**Homo sapiens DNA dC->dU-editing enzyme APOBEC-3B (APOBEC3B) (entries 1 to 164 of 329)**

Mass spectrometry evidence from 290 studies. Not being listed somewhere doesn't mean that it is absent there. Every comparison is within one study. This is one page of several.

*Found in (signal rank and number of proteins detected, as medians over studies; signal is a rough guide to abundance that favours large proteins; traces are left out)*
LP-1 cells; #600 of 8100 (1 study)
OE33 cells; #610 of 5500 (1 study)
OV231 cells; #880 of 7200 (1 study)
OV81.2 cells; #1000 of 7200 (1 study)
OMM2.3 cells; #750 of 3300 (1 study)
cultured cancer cells; #1200 of 8300 (1 study)
TIG-3 cells; #1100 of 6700 (1 study)
UM-UC-3 cells; #960 of 4100 (2 studies, 480 to 1400)
KYSE-270 cells; #1400 of 8300 (1 study)
A431 cells; #1300 of 6200 (2 studies, 1000 to 1500)
head and neck squamous cell carcinoma tumor; #1600 of 9200 (1 study)
OPM-2 cells; #1500 of 8100 (1 study)
MelJuSo cells; #1400 of 6700 (1 study)
glioma stem cells; #1500 of 7000 (3 studies, 1400 to 4000)
Caco-2 cells (Homo sapiens with Severe acute respiratory syndrome coronavirus 2); #1500 of 5900 (2 studies, 1400 to 1700)
SK-MEL-2 cells; #1700 of 6600 (1 study)
LN-229 cells; #1100 of 2900 (1 study)
DLD-1 cells; #1500 of 5200 (6 studies, 1100 to 4600)
SW480 cells; #1900 of 7700 (4 studies, 850 to 3200)
Caco-2 cells; #1800 of 6800 (3 studies, 1500 to 3700)
KM12 cells; #1800 of 6700 (1 study)
GAMG cells; #1900 of 7000 (2 studies, 1300 to 2500)
pancreatic cancer cells; #1700 of 5900 (2 studies, 1700 to 1800)
RPMI-8226 cells; #1800 of 6200 (2 studies, 910 to 2700)
RCC4 cells; #1800 of 6300 (1 study)
LS1034 cells; #2200 of 7900 (1 study)
EA.hy926 cells; #2200 of 7900 (2 studies)
HPAC cells; #1900 of 6100 (1 study)
low-grade serous ovarian cancer cells; #1400 of 3400 (1 study)
SU.86.86 cells; #2200 of 7900 (1 study)
U2OS cells; #2000 of 6600 (12 studies, middle half 1400 to 2900)
U1 cells (Homo sapiens with Human immunodeficiency virus 1); #2100 of 6400 (1 study)
HUVEC-CS cells; #2000 of 5900 (1 study)
Calu-3 cells; #2300 of 7400 (1 study)
LM2 cells; #2400 of 7400 (1 study)
QBI-293 cells; #2300 of 7000 (1 study)
HEL cells; #2100 of 5500 (1 study)
HSMM-C3 cells; #1800 of 4100 (1 study)
MM.1S cells; #2300 of 6800 (5 studies, 1600 to 3400)
143B cells; #1900 of 4500 (1 study)
1321N1 cells; #2900 of 11000 (1 study)
MIA PaCa-2 cells; #2300 of 6500 (6 studies, 1400 to 4300)
colorectal cancer organoids; #2300 of 6400 (1 study)
MDA-MB-435 cells; #1300 of 2000 (1 study)
T cells; #2100 of 5400 (1 study)
hematopoietic stem cells; #1800 of 3500 (1 study)
K562 cells; #2500 of 7000 (14 studies, middle half 2100 to 3400)
SeAx cells; #1800 of 3500 (1 study)
A431/CCKBR cells; #1800 of 3500 (1 study)
A375R cells; #2300 of 5600 (1 study)
LPS141 cells; #2500 of 6600 (1 study)
H460 cells; #2500 of 6500 (1 study)
RH36 cells; #2100 of 4300 (1 study)
AGS cells; #2300 of 5300 (3 studies, 1800 to 2800)
1BR3-hTERT cells; #2700 of 7400 (1 study)
Caki-1 cells; #1500 of 2200 (1 study)
HT-1080 cells; #2600 of 6600 (4 studies, 1900 to 3100)
H4 cells; #2400 of 5100 (1 study)
WM239A cells; #2800 of 7200 (1 study)
T2 cells; #2300 of 4700 (1 study)
hTERT RPE-1 cells; #2900 of 7100 (3 studies, 2400 to 4400)
SW620 cells; #2700 of 6500 (3 studies, 1700 to 4600)
MO3.13 cells; #1900 of 3200 (1 study)
IGROV1 cells; #2500 of 5200 (1 study)
iPS cells; #2100 of 3800 (2 studies, 1700 to 2500)
cancer cell lines; #2900 of 6600 (1 study)
Calu-3 cells (Homo sapiens with Severe acute respiratory syndrome coronavirus 2); #3100 of 7400 (2 studies, 2400 to 3700)
SW1990 cells; #3000 of 7000 (1 study)
MDA-MB-468 cells; #3400 of 8800 (2 studies, 2300 to 4500)
HL-60 cells; #2800 of 5800 (2 studies, 2000 to 3600)
RD cells; #3200 of 7700 (2 studies, 2800 to 3600)
DKFZ-BT40 cells; #2800 of 5600 (1 study)
LNCaP cells; #3000 of 6700 (3 studies, 2100 to 3600)
T47D cells; #3100 of 6900 (1 study)
HaCaT cells; #3500 of 9000 (2 studies, 3300 to 3700)
A2780 cells; #3200 of 7300 (3 studies, 3000 to 4400)
A375 cells; #2900 of 6100 (7 studies, 1400 to 4900)
U-87 MG cells; #3300 of 7900 (2 studies, 2000 to 4700)
T24 cells; #3300 of 7700 (2 studies, 2800 to 3800)
HMC3 cells; #3400 of 8100 (2 studies, 1400 to 5300)
prostate cancer cells; #3500 of 8400 (2 studies, 2800 to 4100)
MEL202 R625G-DEG cells; #3400 of 7900 (1 study)
U937 cells; #2900 of 5800 (5 studies, 2000 to 3300)
RPE1 cells; #2400 of 3800 (2 studies, 2100 to 2600)
MOLM-13 cells; #3000 of 5800 (2 studies, 1400 to 4500)
TT cells; #3500 of 8100 (1 study)
MDA-MB-231 cells; #3200 of 6500 (8 studies, middle half 2600 to 3400)
H9 embryonic stem cells; #2700 of 4600 (1 study)
BT-20 cells; #3600 of 8100 (1 study)
Ewing sarcoma cells; #3400 of 7300 (1 study)
HMy2.C1R cells; #3500 of 7700 (1 study)
IMR-90 cells; #3500 of 7500 (1 study)
Panc 10.05 cells; #3000 of 5500 (1 study)
NCI-H1568 cells; #3500 of 7200 (1 study)
MDA-MB-231-LM2 cells; #3100 of 5600 (1 study)
ES-2 cells; #2900 of 4800 (1 study)
NCI-H2030 cells; #3300 of 6200 (1 study)
bladder cancer cell lines; #2900 of 4900 (1 study)
RKO cells; #3600 of 7300 (3 studies, 2300 to 4100)
K029A cells; #3500 of 6600 (1 study)
SEM cells; #3800 of 8100 (1 study)
MEG-01 cells; #3700 of 7400 (1 study)
THP-1 cells; #3000 of 4800 (3 studies, 2100 to 4100)
glioblastoma cells; #3500 of 6700 (2 studies, 1200 to 5900)
PC-3 cells; #3700 of 7500 (3 studies, 2500 to 4400)
Capan-2 cells; #3000 of 4900 (1 study)
CD4+ T cells; #3800 of 7700 (2 studies, 3700 to 4000)
HEK293 cells; #4000 of 8500 (6 studies, 2200 to 7200)
HPAF-II cells; #3100 of 4900 (1 study)
BT-474 cells; #3900 of 8000 (2 studies, 3800 to 4100)
Huh7 cells; #3700 of 7200 (3 studies, 2800 to 5300)
LNCaP AI cells; #3600 of 6700 (1 study)
SCaBER cells; #3300 of 5400 (1 study)
iPSC-derived cardiomyocyte differentiation culture; #2900 of 4400 (1 study)
peripheral blood leukemia cells; #3300 of 5500 (1 study)
PLB-985 cells; #3400 of 5900 (1 study)
SW1463 cells; #4200 of 8600 (1 study)
GP2d cells; #3700 of 6700 (1 study)
HCT-15 cells; #3300 of 5400 (1 study)
AsPC-1 cells; #3700 of 6700 (1 study)
HCCLM3 cells; #3500 of 5800 (1 study)
liver sinusoidal endothelial cells; #3700 of 6800 (1 study)
NCI-H660 cells; #4400 of 9500 (1 study)
colon cancer cells; #3600 of 6100 (1 study)
D283 Med cells; #4500 of 9600 (1 study)
lymphoma cell lines; #4400 of 9100 (1 study)
pelvis; #3500 of 5400 (1 study)
AC16 cells; #3800 of 6500 (2 studies, 3200 to 4400)
organotypic epidermis; #3900 of 6700 (1 study)
SD-1 cells; #3700 of 5700 (1 study)
BT-549 cells; #4100 of 7200 (2 studies, 3000 to 5200)
SK-MEL-28 cells; #5100 of 11000 (1 study)
jejunal enteroids; #4000 of 6700 (1 study)
HepG2 cells; #4200 of 7500 (6 studies, 2900 to 5200)
MV4-11 cells; #4000 of 6700 (3 studies, 2700 to 5200)
HCT116 cells; #4400 of 8100 (8 studies, middle half 3200 to 5000)
LM3 cells; #3600 of 5300 (1 study)
H441 cells; #4400 of 7700 (2 studies, 4300 to 4400)
22Rv1 cells; #4100 of 6600 (2 studies, 4000 to 4200)
leukemic stem/progenitor cells; #4500 of 7800 (1 study)
A549 cells (Homo sapiens with Human adenovirus C serotype 5); #3800 of 5600 (1 study)
HEK293T cells; #4200 of 6800 (4 studies, 3700 to 4900)
BJ-5ta cells; #4100 of 6400 (1 study)
DU145 cells; #4000 of 6000 (1 study)
Ramos cells; #4300 of 6800 (1 study)
NALM-6 cells; #4700 of 8100 (1 study)
gastric cancer cell lines; #4500 of 7500 (1 study)
A549 cells; #4600 of 7500 (11 studies, middle half 3300 to 5000)
dermal fibroblasts; #4100 of 6100 (2 studies, 4000 to 4200)
MCF7 cells; #4700 of 7700 (4 studies, 3500 to 6100)
ML-2 cells; #4100 of 5800 (1 study)
A549-ACE2 cells; #4300 of 6300 (1 study)
293T cells (Homo sapiens with Severe acute respiratory syndrome coronavirus 2); #4700 of 7600 (1 study)
293T cells; #4700 of 7600 (1 study)
A549 cells (Homo sapiens with Influenza A virus); #5100 of 8800 (2 studies)
PANC-1 cells; #4700 of 7200 (4 studies, 3400 to 5700)
LS180 cells; #5900 of 11000 (1 study)
KBM-7 cells; #4900 of 7500 (1 study)
Jurkat cells; #5000 of 7700 (2 studies, 3800 to 6100)
A-498 cells; #5000 of 7400 (1 study)
NCI-H929 cells; #5300 of 8500 (1 study)
MFM223 and MDA-MB-231 cells; #4800 of 6900 (1 study)
mobilized peripheral blood CD34+ cells; #5300 of 8300 (1 study)
JJN-3 cells; #5500 of 8400 (1 study)